# CHLRE_12g523850v5 mitochondrial processing peptidase in Chlamydomonas reinhardtii

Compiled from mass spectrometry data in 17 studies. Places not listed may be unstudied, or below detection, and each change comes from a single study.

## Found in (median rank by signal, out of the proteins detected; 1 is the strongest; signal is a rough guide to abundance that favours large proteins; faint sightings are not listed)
- cultured cells [no. 190 of 2600 (12 studies, middle half 150 to 250)]

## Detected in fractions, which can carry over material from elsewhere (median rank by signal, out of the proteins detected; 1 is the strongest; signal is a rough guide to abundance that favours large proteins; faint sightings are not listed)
- cultured cells, thylakoid membranes [no. 49 of 1300 (1 study)]
- cultured cells, membranes [no. 72 of 1800 (1 study)]
- cultured cells, lipid droplets [no. 50 of 390 (1 study)]
- cultured cells, thylakoids [no. 120 of 2200 (1 study)]
- cilia [no. 110 of 1100 (1 study)]